## Protein VAC14 homolog (Dmel\CG5608) in Drosophila melanogaster

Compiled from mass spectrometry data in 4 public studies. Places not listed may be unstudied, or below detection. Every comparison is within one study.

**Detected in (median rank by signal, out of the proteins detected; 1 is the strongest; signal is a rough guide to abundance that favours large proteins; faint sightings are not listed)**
S2R+ cells | rank 1600 of 4200 (1 study)
prepupa | rank 2600 of 6900 (1 study)
larva | rank 2400 of 5100 (2 studies)

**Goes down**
Drosophila S2R+ cells; Fl(2)d knockdown vs lacZ control knockdown: 1.6-fold (n=4)

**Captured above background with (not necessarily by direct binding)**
anti-GFP pull-downs from Drosophila S2 cells vs anti-GFP pull-downs from Drosophila S2 cells expressing GFP; detour:GFP pull-down vs GFP alone: quantified only in detour:GFP (n=3)